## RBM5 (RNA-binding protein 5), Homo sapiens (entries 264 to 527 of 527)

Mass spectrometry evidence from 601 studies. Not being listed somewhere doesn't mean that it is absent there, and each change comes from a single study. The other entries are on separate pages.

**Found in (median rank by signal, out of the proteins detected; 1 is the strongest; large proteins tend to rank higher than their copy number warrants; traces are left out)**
• Huh7 cells (Homo sapiens with SARS coronavirus) — no. 3500 of 6500 (1 study)
• BT-20 cells — no. 3900 of 8100 (1 study)
• colorectal adenoma — no. 3200 of 5200 (2 studies, 2800 to 3500)
• MCF10A cells — no. 3700 of 7200 (5 studies, 3300 to 3900)
• peripheral blood leukocytes — no. 2800 of 4100 (1 study)
• A673 cells — no. 3400 of 5900 (2 studies, 3300 to 3500)
• dermal lymphatic endothelial cells — no. 3000 of 4600 (1 study)
• THP-1 macrophages — no. 3300 of 5600 (3 studies, 2900 to 3800)
• BT-474 cells — no. 3400 of 5800 (4 studies, 2000 to 3900)
• PANC-1 cells — no. 3800 of 7200 (4 studies, 1400 to 4200)
• urothelial cells — no. 3900 of 7500 (1 study)
• ML-2 cells — no. 3400 of 5800 (1 study)
• A549 cells — no. 3800 of 7400 (16 studies, middle half 3500 to 4200)
• urothelial cells (Homo sapiens with BK polyomavirus) — no. 3900 of 7500 (1 study)
• dermal fibroblasts — no. 3500 of 6200 (4 studies, 2900 to 4700)
• MRC-5 cells (Homo sapiens with Simian adenovirus Y25 with Severe acute respiratory syndrome coronavirus 2) — no. 3500 of 5900 (1 study)
• NT2-D1 cells — no. 3100 of 4800 (1 study)
• proximal tubular epithelial cells — no. 3600 of 6400 (1 study)
• glioblastoma cells — no. 3800 of 7200 (3 studies, 3700 to 4800)
• U1 cells (Homo sapiens with Human immunodeficiency virus 1) — no. 3600 of 6400 (1 study)
• RH36 cells — no. 2900 of 4300 (1 study)
• WaGa cells (Homo sapiens with Merkel cell polyomavirus) — no. 2900 of 4200 (1 study)
• monocyte-derived macrophages — no. 3600 of 6300 (2 studies, 3200 to 4000)
• HK-2 cells — no. 3100 of 4600 (2 studies, 3000 to 3100)
• A375 cells — no. 4100 of 8000 (5 studies, 2800 to 5200)
• SKM-1 cells — no. 3500 of 6000 (1 study)
• PSN1 cells — no. 4300 of 8900 (1 study)
• granulosa cells — no. 3400 of 5700 (1 study)
• colon — no. 3200 of 4800 (1 study)
• Calu-3 cells — no. 3900 of 7400 (2 studies, 3400 to 4500)
• KCNR cells — no. 4300 of 8700 (1 study)
• ME-1 cells — no. 3500 of 5800 (1 study)
• A549 cells (Homo sapiens with Influenza A virus) — no. 4300 of 8800 (2 studies, 3800 to 4800)
• GP2d cells — no. 3600 of 6200 (1 study)
• SUM159PT cells — no. 3700 of 6400 (3 studies, 2600 to 4500)
• brain microvascular endothelial cells — no. 3400 of 5300 (3 studies, 2800 to 3700)
• MFM223 and MDA-MB-231 cells — no. 3900 of 6900 (1 study)
• SET-2 cells — no. 3600 of 5900 (1 study)
• valve interstitial cells — no. 4000 of 7600 (1 study)
• pancreas — no. 3700 of 6200 (1 study)
• UM-UC-3 cells — no. 3400 of 5200 (1 study)
• GAMG cells — no. 3900 of 7000 (2 studies, 3800 to 4000)
• fibroblasts (Homo sapiens with human cytomegalovirus) — no. 3800 of 6600 (1 study)
• SK-N-BE(2) cells — no. 3600 of 6000 (1 study)
• Huh7 cells (Homo sapiens with MERS coronavirus) — no. 3900 of 6900 (1 study)
• THP-1 cells (Homo sapiens with Semliki Forest virus) — no. 3300 of 4900 (1 study)
• LS1034 cells — no. 4200 of 7900 (1 study)
• astrocytes (Homo sapiens with Human immunodeficiency virus 1 with Severe acute respiratory syndrome coronavirus 2) — no. 3500 of 5600 (1 study)
• cultured breast cell line — no. 3900 of 6900 (1 study)
• iPSC-derived astrocytes — no. 3900 of 6900 (3 studies, 3700 to 4000)
• telencephalic organoids — no. 3700 of 5900 (1 study)
• DKFZ-BT66 cells — no. 3600 of 5700 (1 study)
• cultured cancer cells — no. 4400 of 8300 (1 study)
• melanoma cells — no. 4200 of 7400 (1 study)
• BJ-5ta cells — no. 3900 of 6400 (1 study)
• MRC-5 cells — no. 3700 of 5900 (1 study)
• GSC456 glioblastoma stem cells — no. 4100 of 7000 (1 study)
• UT-7 cells — no. 3700 of 5900 (1 study)
• midbrain organoids — no. 3900 of 6300 (1 study)
• astrocytes (Homo sapiens with Severe acute respiratory syndrome coronavirus 2) — no. 3600 of 5600 (1 study)
• astrocytes — no. 3600 of 5600 (1 study)
• soleus muscle — no. 3700 of 5800 (1 study)
• pericytes (Homo sapiens with Severe acute respiratory syndrome coronavirus 2) — no. 4000 of 6500 (1 study)
• kidney — no. 3900 of 6400 (1 study)
• DU145 cells — no. 3900 of 6200 (2 studies, 3600 to 4200)
• 22Rv1 cells — no. 4000 of 6700 (3 studies, 3000 to 4100)
• Calu-3 cells (Homo sapiens with Severe acute respiratory syndrome coronavirus 2) — no. 4200 of 7400 (3 studies, 3800 to 4400)
• renal proximal tubular epithelial cells — no. 4300 of 7500 (1 study)
• CD4+CCR6+ T cells — no. 3500 of 5000 (1 study)
• CD4+ CAR-T cells — no. 3500 of 5100 (1 study)
• HFF-1 cells (Homo sapiens with Human betaherpesvirus 5) — no. 3500 of 5100 (1 study)
• AC16 cells — no. 4000 of 6500 (2 studies, 3800 to 4200)
• metastatic pancreatic ductal adenocarcinoma tumor — no. 4100 of 7000 (1 study)
• brain organoids (Homo sapiens with Oropouche virus) — no. 3600 of 5200 (1 study)
• EBC-1 cells — no. 4200 of 7100 (1 study)
• HCT-15 cells — no. 3800 of 5900 (2 studies, 3500 to 4100)
• breast — no. 4100 of 6600 (2 studies, 3400 to 4700)
• OECM-1 cells — no. 4100 of 6700 (1 study)
• pericytes (Homo sapiens with Human immunodeficiency virus 1 with Severe acute respiratory syndrome coronavirus 2) — no. 4100 of 6500 (1 study)
• renal proximal tubular epithelial cells (Homo sapiens with BK polyomavirus) — no. 4400 of 7500 (1 study)
• cancer-associated fibroblasts — no. 4200 of 6700 (2 studies, 3800 to 4600)
• HUVEC-CS cells — no. 3900 of 5900 (1 study)
• pancreatic neuroendocrine neoplasm — no. 4300 of 7000 (1 study)
• pericytes — no. 4100 of 6500 (1 study)
• low-grade serous ovarian carcinoma cell lines — no. 3800 of 5500 (1 study)
• IMR-90 cells — no. 4500 of 7500 (1 study)
• TT cells — no. 4700 of 8100 (1 study)
• DKFZ-BT40 cells — no. 3900 of 5600 (1 study)
• choroid plexus organoids — no. 4100 of 6300 (1 study)
• iPSC-derived myoblasts — no. 3900 of 5700 (1 study)
• EGI-1 cells — no. 4000 of 5800 (1 study)
• LS174T cells — no. 4100 of 6000 (1 study)
• liver metastasis — no. 4400 of 7000 (1 study)
• transplanted colon organoids — no. 4300 of 6700 (1 study)
• colorectal cancer organoids — no. 4200 of 6200 (1 study)
• organotypic epidermis — no. 4400 of 6700 (1 study)
• mesangial cells — no. 4400 of 6800 (1 study)
• placenta barrier model — no. 4600 of 7200 (1 study)
• articular chondrocytes — no. 4600 of 7200 (1 study)
• A-498 cells — no. 4700 of 7400 (1 study)
• exocrine pancreas — no. 4500 of 6700 (1 study)
• colon organoids — no. 4700 of 7500 (1 study)
• kidney tubulointerstitium — no. 4600 of 6800 (1 study)
• prefrontal cortex — no. 5100 of 8500 (1 study)
• LNCaP AI cells — no. 4600 of 6700 (1 study)
• colorectal tumor — no. 5000 of 8000 (2 studies, 4200 to 5800)
• MCF7 and T47D cells — no. 4800 of 7400 (1 study)
• retinal pigment epithelium — no. 4700 of 7100 (1 study)
• synovial membrane — no. 4700 of 7000 (1 study)
• ovarian tumor — no. 5100 of 8100 (2 studies, 4600 to 5600)
• iPSC-derived astrocytes (Homo sapiens with JC polyomavirus) — no. 4900 of 7600 (1 study)
• skin organoid epidermis — no. 4800 of 7100 (1 study)
• head and neck squamous cell carcinoma tumor — no. 5500 of 9200 (1 study)
• pancreatic islets — no. 4800 of 6900 (1 study)
• liver sinusoidal endothelial cells — no. 4700 of 6800 (1 study)
• HMy2.C1R cells — no. 5300 of 7700 (1 study)

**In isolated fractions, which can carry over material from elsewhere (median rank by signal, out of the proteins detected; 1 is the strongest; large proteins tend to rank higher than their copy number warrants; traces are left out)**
• RPE1 cells, chromatin — no. 800 of 4600 (1 study)
• Huh7 cells, nucleus — no. 830 of 4200 (1 study)
• HEK293 cells, chromatin — no. 860 of 4500 (1 study)
• U2OS cells, microtubule-enriched residue — no. 790 of 2800 (1 study)
• HEK293F cells, nucleus — no. 1100 of 5100 (1 study)
• foreskin fibroblasts, nucleus — no. 1100 of 4500 (1 study)
• HEK293T cells, microsomes — no. 1200 of 5600 (1 study)
• fibroblasts, nucleus (Homo sapiens with Murine respirovirus) — no. 1400 of 6600 (1 study)
• fibroblasts, nucleus — no. 1400 of 6600 (1 study)
• BEAS-2B cells, nucleus — no. 1000 of 3600 (1 study)
• naive pluripotent stem cells, chromatin — no. 1300 of 5600 (1 study)
• PC-3 cells, membranes — no. 1200 of 4600 (1 study)
• engineered vascular tissue, ECM-enriched extract (guanidine) — no. 2300 of 7800 (1 study)

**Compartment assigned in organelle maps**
• nucleus — U2OS cells, NCI-H727 cells, HEK293 cells, SGBS preadipocytes, iNeurons, CFBE41o- cells

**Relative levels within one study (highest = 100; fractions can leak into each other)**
• SIG-M5 cells 100, SD-1 cells 93, MM6 cells 90, THP-1 cells 85, down to UT-7 cells 42
• G-361 cells 100, SK-MEL-3 cells 89, RPMI-7951 cells 82, SK-MEL-1 cells 69, down to A375 cells 33
• HepG2 cells 100, Hep3B cells 75, HLE cells 75, SNU-182 cells 71, down to SNU-387 cells 43
• LPS141 cells 100, BLM cells 89, NCI-H1975 cells 86, SK-MEL-147 cells 83, down to A431 cells 38
• HPAC cells 100, SW1990 cells 42, AsPC-1 cells 37, PANC-1 cells 26, down to Panc 10.05 cells 16
• HepG2 cells 100, Hep3B cells 75, HLE cells 74, PH5CM-LTb1 cells 72, down to SNU-387 cells 42
• fractions of HEK293T cells: microsomes 100, whole 67, SEC61b-positive ER membrane vesicles 38

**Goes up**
• triple-negative breast tumor vs matched adjacent non-tumor tissue [surgically resected breast tissue from patients with triple-negative breast cancer]: 1.6-fold (n=9)
• 40 µM berberine vs DMSO control [human HCT116 colon cancer cells]: quantified only in 40 µM berberine (n=3, technical repeats)
• heat shock vs control [crude chromatin fraction of human HEK293 cells]: 1.7-fold (n=3)
• heat shock followed by recovery vs control [crude chromatin fraction of human HEK293 cells]: 1.5-fold (n=3)
• FLAG-UPF3A overexpression vs wild type [human HEK293 cells]: quantified only in UPF3A overexpression (n=4)
• chronic heat stress 39 °C for 1 day vs 37 °C, wild type [human HEK293T cells]: 1.6-fold (n=3)
• MVA infection with cytosine arabinoside (18 h) vs mock-infected [human HFFF-TERT telomerase-immortalised foreskin fibroblasts]: 1.5-fold (n=2)
• Ngn2-induced neurons (18 days) vs hiPSCs [human hiPSC-derived Ngn2-induced neurons vs human hiPSCs]: 1.7-fold (n=2)
• iPSC 201B7 vs parental dermal fibroblasts [human induced pluripotent stem cells 201B7 vs human dermal fibroblasts HDF1388 in culture]: 1.5-fold (n=3)
• day 3 vs day 0 of doxycycline-induced NGN3 differentiation [human NGN3-inducible iPSC-derived neurons (NGN3m line) differentiated in culture]: 1.5-fold (n=3)
• day 7 of differentiation vs day 0 iPSCs [human Ff-I01 iPSCs differentiated into hepatocyte-like cells in 2D culture]: 1.4-fold (n=3)
• day 9 of differentiation vs day 0 iPSCs [human Ff-I01 iPSCs differentiated into hepatocyte-like cells in 2D culture]: 1.4-fold (n=3)
• lymphocyte-rich hepatocellular carcinoma vs adjacent normal tissue [formalin-fixed paraffin-embedded liver tissue from patients with hepatocellular carcinoma]: 1.9-fold (n=13)
• doxycycline-induced EWSR1-FLI1 knockdown vs untreated [human TC-32 Ewing sarcoma cells with doxycycline-inducible EWSR1-FLI1 shRNA]: 1.6-fold (n=3)
• MVA infection with cytosine arabinoside (12 h) vs mock-infected (12 h) [PMA-differentiated human THP-1 macrophages]: 1.3-fold (n=2)

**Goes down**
• EBV infection (7 days) vs uninfected [primary B cells isolated from human peripheral blood and cultured]: 1.4-fold (n=3)
• EBV infection (14 days) vs uninfected [primary B cells isolated from human peripheral blood and cultured]: 1.5-fold (n=3)
• EBV infection (28 days) vs uninfected [primary B cells isolated from human peripheral blood and cultured]: 1.5-fold (n=3)
• prototypic OROV BeAn infection vs mock [brain organoids derived from human induced pluripotent stem cells]: 2.2-fold (n=3)
• day 70 vs day 0 of differentiation [human cerebral organoids derived from stem cells]: 1.4-fold (n=4)
• day 120 vs day 0 of differentiation [human cerebral organoids derived from stem cells]: 1.4-fold (n=4)
• cortical organoids (IDMA medium) vs undifferentiated iPSCs [10-week cortical organoids differentiated from human induced pluripotent stem cells vs human induced pluripotent stem cells (UCLiOO017-A-1 line)]: 4.3-fold (n=3)
• cortical organoids (BrainPhys medium) vs undifferentiated iPSCs [10-week cortical organoids differentiated from human induced pluripotent stem cells vs human induced pluripotent stem cells (UCLiOO017-A-1 line)]: 4.6-fold (n=3)
• 5 µM FRB44 vs untreated [patient-derived GNS166 glioma stem cells cultured as adherent neural stem cell cultures]: 1.5-fold (n=4)
• gefitinib-resistant HCC827/GR vs parental HCC827 [human HCC827 lung adenocarcinoma cells]: 1.5-fold (n=3)
• CB039 (24 h) vs DMSO [human HCT-116 colon cancer cells]: 2.1-fold (n=4)
• CB093 (24 h) vs DMSO [human HCT-116 colon cancer cells]: 1.8-fold (n=4)
• indisulam (24 h) vs DMSO [human HCT116 cells]: 3.7-fold (n=6)
• HA-tagged Orf9b expression vs mock, in wild-type cells [human HEK293 cells grown on galactose medium]: quantified only in WT mock (n=4)
• cycloheximide (100 µg/ml, 24 h) vs DMSO [human HEK293 cells]: 1.3-fold (n=3)
• CC-885 (1 µM, 24 h) vs DMSO [human HEK293 cells]: 1.3-fold (n=3)
• cysteine-free medium vs complete medium (24 h) [human HEK293T cells]: 1.6-fold (n=4)
• 14 days on 2D polystyrene vs day 0 [CD34-positive hematopoietic stem cells from mobilized peripheral blood of healthy donors, expanded in vitro]: 2-fold (n=4)
• 14 days on 3D PDMS scaffolds vs day 0 [CD34-positive hematopoietic stem cells from mobilized peripheral blood of healthy donors, expanded in vitro]: 2.2-fold (n=4)
• MVA infection (12 h) vs mock-infected [human HFFF-TERT telomerase-immortalised foreskin fibroblasts]: 1.5-fold (n=2)
• ionizing radiation-induced senescence vs proliferating cells [human hTERT RPE-1 retinal pigment epithelial cells]: 2.2-fold (n=4)
• Inflachromene (5 days) vs untreated [proliferative early-passage human IMR90 lung fibroblasts]: 1.8-fold (n=3)
• day 2 vs day 0 of neuronal differentiation [H9 human embryonic stem cells differentiating into induced neurons by NGN2 induction]: 1.4-fold (n=2)
• day 7 of neuronal induction vs undifferentiated iPSCs [human iPSC-derived cells carrying doxycycline-inducible NGN2, cultured feeder-free]: 1.5-fold (n=3)
• day 14 of neuronal induction vs undifferentiated iPSCs [human iPSC-derived cells carrying doxycycline-inducible NGN2, cultured feeder-free]: 1.6-fold (n=3)
• day 21 of neuronal differentiation vs undifferentiated iPSCs [human KOLF2.1J iPSCs differentiated into neurons in culture]: 1.5-fold (n=5)
• heat shock (0 h recovery) vs mock shock [NP-40-soluble proteins of human K562 cells]: 2.6-fold (n=3)
• heat shock (1 h recovery) vs mock shock [NP-40-soluble proteins of human K562 cells]: 2-fold (n=3)
• heat shock (2 h recovery) vs mock shock [NP-40-soluble proteins of human K562 cells]: 1.7-fold (n=3)
• heat shock (3 h recovery) vs mock shock [NP-40-soluble proteins of human K562 cells]: 1.7-fold (n=3)
• long-term estrogen-deprived (LTED) cells in their own estrogen-free medium vs parental cells in normal medium [human MCF7 breast cancer cells]: 1.7-fold (n=3)
• palbociclib (7 days) vs DMSO, in serum-containing medium [human MDA-MB-231 breast cancer cells]: 1.8-fold (n=2)
• palbociclib (7 days) vs DMSO, serum-free medium for the last 24 h [human MDA-MB-231 breast cancer cells]: 1.5-fold (n=3)
• PROTAC 5a1 plus PROTAC 43 pretreatment vs DMSO pretreatment, both followed by a1dj (10 nM, 2 h) [human MV4-11 leukemia cells]: 1.5-fold (n=4)
• wheldone (1 µM, 24 h) vs DMSO [human OV231 ovarian cancer cells]: 1.8-fold (n=3)
• JNJ-64619178 plus indisulam (96 h) vs DMSO [human PSN1 pancreatic cancer cells]: 1.6-fold (n=8)
• day 8 vs day 0 of neuronal induction, 2D culture [human ReNcell neural stem cells differentiated into neurons]: 1.6-fold (n=2)
• day 18 vs day 0 of neuronal induction, 2D culture [human ReNcell neural stem cells differentiated into neurons]: 1.7-fold (n=2)
• day 8 vs day 0 of neuronal induction, 3D culture [human ReNcell neural stem cells differentiated into neurons]: 1.4-fold (n=2)
• day 18 vs day 0 of neuronal induction, 3D culture [human ReNcell neural stem cells differentiated into neurons]: 1.8-fold (n=2)
• West Nile virus infection vs mock [human SK-N-SH neuroblastoma cells]: 5.5-fold (n=3)
• hypoxia vs normoxia, both at pH 6.4 [human SW1222 colorectal cancer cells]: 2.2-fold (n=3)
• acidic pH 6.4 vs pH 7.4, both in hypoxia [human SW1222 colorectal cancer cells]: 2-fold (n=3)
• temozolomide for 6 days vs untreated [human U251 glioblastoma cells under continuous temozolomide treatment]: 1.6-fold (n=5)
• temozolomide for 10 days vs untreated [human U251 glioblastoma cells under continuous temozolomide treatment]: 1.6-fold (n=5)

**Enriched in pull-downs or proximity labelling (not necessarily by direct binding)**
• anti-PP4C vs IgG, control shRNA [immunoprecipitates from human 59M ovarian cancer cells]: quantified only in ctrl PP4C IP (n=3)
• DHX15 pull-down vs control IgG [immunoprecipitates from cultured human cells carrying a control Renilla sgRNA]: 19-fold (n=3)
• XIST RNA FISH+ labeling vs control [streptavidin pull-downs of biotinylated proteins from fixed human cultured cells]: 2.5-fold (n=3)
• BirA*-ARGLU1 pull-down vs BirA* alone, both vehicle-treated [BioID streptavidin pull-downs of BirA*-ARGLU1 from human Flp-In T-REx 293 cells vs streptavidin pull-downs of BirA* control from human Flp-In T-REx 293 cells]: quantified only in ARGLU1 vehicle (n=2)
• BirA*-GR pull-down vs BirA* alone, both with dexamethasone [BioID streptavidin pull-downs of BirA*-GR from human Flp-In T-REx 293 cells vs streptavidin pull-downs of BirA* control from human Flp-In T-REx 293 cells]: quantified only in GR Dex (n=2)
• METTL3-BirA* (C-terminal) pull-down vs NLS-BirA* [streptavidin BioID pull-downs from human HEK293 T-REx Flp-In cells]: 2-fold (n=4)
• ADAR1 p110 wild-type bait vs GFP control bait, no interferon [tagged-bait pull-downs from human Flp-In T-REx 293 cells]: quantified only in p110 WT untreated (n=3)
• ADAR1 p110 wild-type bait vs GFP control bait, interferon treated [tagged-bait pull-downs from human Flp-In T-REx 293 cells]: quantified only in p110 WT IFN (n=3)
• ADAR1 p150 wild-type bait vs GFP control bait, interferon treated [tagged-bait pull-downs from human Flp-In T-REx 293 cells]: quantified only in p150 WT IFN (n=3)
• RBM42-APEX2 pull-down vs parental control without APEX2, untreated [streptavidin pull-downs of biotinylated nuclear proteins from human HCT116 cells]: quantified only in RBM42-APEX2 untreated (n=3)
• RBM42-APEX2 pull-down vs parental control without APEX2, both etoposide-treated [streptavidin pull-downs of biotinylated nuclear proteins from human HCT116 cells]: quantified only in RBM42-APEX2 etoposide (n=3)
• anti-IGF2BP3 pull-down vs control IgG, DMSO vehicle [anti-IGF2BP3 or control IgG immunoprecipitates from human HCT116 cells]: 19-fold (n=3)
• EYA4-APEX vs cytosolic APEX [APEX proximity-labelling streptavidin pull-downs from human HEK293 cells expressing mu-opioid receptor]: 5.7-fold (n=3)
• full-length RNPS1-TurboID vs NLS-TurboID control [streptavidin pull-downs of biotinylated proteins from human HEK293 Flp-In T-REx cells expressing FLAG-TurboID constructs]: quantified only in RNPS1 full-length (n=4)
• EHMT2-BirA*Flag pull-down vs BirA*Flag alone [streptavidin pull-downs from human HEK293 cells]: quantified only in EHMT2 BioID (n=3)
• BirA*Flag-tLT330 pull-down vs BirA*Flag alone [streptavidin pull-downs from human HEK293 cells]: 2.5-fold (n=3)
• tLT330-BirA*Flag pull-down vs BirA*Flag alone [streptavidin pull-downs from human HEK293 cells]: 3.8-fold (n=3)
• N-terminal BirA-PAX3-FOXO1 proximity labelling vs BirA alone [streptavidin pull-downs of biotinylated proteins from human HEK293T cells]: 8.8-fold (n=4)
• C-terminal BirA-PAX3-FOXO1 proximity labelling vs BirA alone [streptavidin pull-downs of biotinylated proteins from human HEK293T cells]: 8.2-fold (n=4)
• TRMT112-BirA* pull-down vs BirA* alone [BioID streptavidin pull-downs from human HEK293T cells]: 7.2-fold (n=5)
• Af1521 beads vs empty beads, with wild-type PARP14 expressed [Af1521 macrodomain pull-downs from human HEK293T cells expressing YFP-PARP14 vs empty control-bead pull-downs from human HEK293T cells expressing YFP-PARP14]: quantified only in WT Af1521 (n=5, technical repeats)
• MBD3-3xFLAG pull-down vs untagged control pull-down [anti-FLAG pull-downs from nuclear extract of human induced pluripotent stem cells]: quantified only in MBD3-FLAG (n=3)
• MYB ChIP vs IgG ChIP, both DMSO-treated [ChIP pull-downs of crosslinked chromatin from human Jurkat cells]: quantified only in DMSO MYB (n=4)
• ERα-Flag BAR without doxycycline vs with doxycycline (ERα-Flag silenced) [anti-Flag BAR pull-downs from human MCF7-Tet-Off cells with inducible ERα-Flag]: 4.5-fold (n=3)
• EVI1 IP vs IgG IP, in 4x PLASS control cells [anti-EVI1 immunoprecipitates from nuclear lysates of human MUTZ3 cells vs IgG control immunoprecipitates from nuclear lysates of human MUTZ3 cells]: quantified only in EVI1 IP PLASS (n=3)
• C/EBPα p30-BirA vs BirA alone [neutravidin pull-downs of biotinylated proteins from human NB4 cells expressing BirA ligase]: 2.5-fold (n=4)
• anti-BCOR pull-down vs rabbit IgG, DMSO-treated cells [RIME pull-downs from human OCI-Ly7 lymphoma cells]: 2.4-fold (n=4)
• anti-PCGF6 pull-down vs rabbit IgG, DMSO-treated cells [RIME pull-downs from human OCI-Ly7 lymphoma cells]: 6.1-fold (n=4)
• CDK11 pull-down vs rabbit IgG, DMSO-treated cells [pull-downs from nuclear and chromatin lysates of human THP-1 cells]: quantified only in CDK11 DMSO (n=3)
• CDK11 pull-down vs rabbit IgG, OTS964-treated cells [pull-downs from nuclear and chromatin lysates of human THP-1 cells]: quantified only in CDK11 OTS964 (n=3)
• GFP-FAM111A wild type with doxycycline vs no doxycycline [GFP-Trap pull-downs from human U2OS cells with doxycycline-inducible GFP-FAM111 constructs]: quantified only in FAM111A WT (n=3)
• myc-BirA*-TLE1 proximity labelling vs myc-BirA* alone [streptavidin pull-downs from human U2OS cells expressing myc-BirA* constructs]: 2.7-fold (n=2)
• TurboID-TAp53β pull-down vs TurboID alone [streptavidin pull-downs from human U2OS Flp-In T-REx cells expressing TurboID fusions, induced with tetracycline for 24 h]: quantified only in TAp53β (n=3)
• TurboID-Δ133p53α pull-down vs TurboID alone [streptavidin pull-downs from human U2OS Flp-In T-REx cells expressing TurboID fusions, induced with tetracycline for 24 h]: quantified only in Δ133p53α (n=3)
• TurboID-Δ133p53β pull-down vs TurboID alone [streptavidin pull-downs from human U2OS Flp-In T-REx cells expressing TurboID fusions, induced with tetracycline for 24 h]: quantified only in Δ133p53β (n=3)
• TurboID-Δ40p53α pull-down vs TurboID alone [streptavidin pull-downs from human U2OS Flp-In T-REx cells expressing TurboID fusions, induced with tetracycline for 24 h]: quantified only in Δ40p53α (n=3)

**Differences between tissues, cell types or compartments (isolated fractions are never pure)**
• nucleus vs cytosol, resting cells [Homo sapiens CD4+ T cells]: 8.7-fold higher (n=3)
• nucleus vs cytoplasm in mock-infected cells [Homo sapiens cultured cells]: quantified only in mock nucleus (n=4)
• FOXJ1-positive vs FOXJ1-negative epithelium [laser-microdissected epithelial cells from human fallopian tube lesions and high-grade serous carcinoma]: 1.5-fold higher (n=25)
• nuclear vs cytoplasmic fraction, mock-infected [Homo sapiens foreskin fibroblasts]: 4.4-fold higher (n=3)
• HT-29 cells vs iPSCs [Homo sapiens]: 1.4-fold lower (n=3)
• HUVECs vs iPSCs [Homo sapiens]: 2.4-fold lower (n=3)
• neurites vs somata, wild-type ZNF804A [Homo sapiens iPSC-derived cortical neurons]: 2.9-fold lower (n=5)
• nucleus vs cytosol [human neural stem cells]: 1.9-fold higher (n=4)

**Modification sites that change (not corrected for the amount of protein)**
• S18 phosphorylation (P52756): 10% serum (10 min) vs untreated [human cardiac myocytes (HCM) in culture]: 2.8-fold higher (n=4)
• S37 phosphorylation (P52756): 30 min anti-IgM stimulation vs unstimulated, both with DMSO solvent [human BL-2 Burkitt lymphoma cells]: 3-fold higher (n=2)
• S37 phosphorylation (P52756): USP7 inhibitor (2 h) vs untreated [human retinal pigment epithelial cells]: 1.4-fold higher (n=3)
• S37 phosphorylation (P52756): USP7 inhibitor (4 h) vs untreated [human retinal pigment epithelial cells]: 1.3-fold higher (n=2)
• S37 phosphorylation (P52756): okadaic acid vs untreated [human retinal pigment epithelial cells]: 1.4-fold higher (n=3)
• S621 phosphorylation (P52756): CT45 siRNA vs control siRNA, untreated [human 59M ovarian cancer cells]: 1.6-fold lower (n=4)
• S621 phosphorylation (P52756): CT45 siRNA vs control siRNA, carboplatin [human 59M ovarian cancer cells]: 1.5-fold lower (n=4)
• S621 phosphorylation (P52756): cisplatin for 24 h vs untreated, V5 control cells [human OVCAR5 ovarian cancer cells]: 1.9-fold higher (n=4)
• S621 phosphorylation (P52756): cisplatin for 24 h vs untreated, V5-CT45 cells [human OVCAR5 ovarian cancer cells]: 3.4-fold higher (n=4)
• S621 phosphorylation (P52756): USP7 inhibitor (4 h) vs untreated [human retinal pigment epithelial cells]: 1.3-fold higher (n=2)
• S624 phosphorylation (P52756): CT45 siRNA vs control siRNA, untreated [human 59M ovarian cancer cells]: 2.2-fold lower (n=4)
• S624 phosphorylation (P52756): CT45 siRNA vs control siRNA, carboplatin [human 59M ovarian cancer cells]: 1.6-fold lower (n=4)
• S624 phosphorylation (P52756): 10% serum (10 min) vs untreated [human HepG2 cells]: 5.1-fold lower (n=4)
• S624 phosphorylation (P52756): cisplatin for 24 h vs untreated, V5-CT45 cells [human OVCAR5 ovarian cancer cells]: 2.2-fold higher (n=4)
• S624 phosphorylation (P52756): LB-100 (4 µM, 12 h) vs untreated [human SW-480 colorectal adenocarcinoma cells]: 1.8-fold lower (n=4)
• S685 phosphorylation (P52756): 10% serum (10 min) vs untreated [human cardiac myocytes (HCM) in culture]: 16-fold higher (n=4)
• S685 phosphorylation (P52756): 10% serum (10 min) vs untreated [human DLD-1 cells]: 8.9-fold higher (n=4)
• S69 phosphorylation (P52756): brigatinib (2.5 µM, 24 h) vs untreated [human OVCAR-8 ovarian cancer cells]: 1.5-fold lower (n=3)
• S78 phosphorylation (P52756): 2 µM rosiglitazone vs solvent control [differentiated human SGBS adipocytes at day 12]: 2.4-fold higher (n=4)
• S78 phosphorylation (P52756): LB-100 (4 µM, 12 h) vs untreated [human SW-480 colorectal adenocarcinoma cells]: 2.8-fold lower (n=4)
• Y791 phosphotyrosine (P52756): BTK L528W vs wild-type BTK, both DMSO-treated [human TMD8 lymphoma cells expressing BTK]: 1.5-fold lower (n=2)
• Y791 phosphotyrosine (P52756): pirtobrutinib vs DMSO in wild-type BTK cells [human TMD8 lymphoma cells expressing BTK]: 2.1-fold lower (n=2)
• Y791 phosphotyrosine (P52756): pirtobrutinib vs DMSO in BTK L528W cells [human TMD8 lymphoma cells expressing BTK]: 3.8-fold lower (n=3)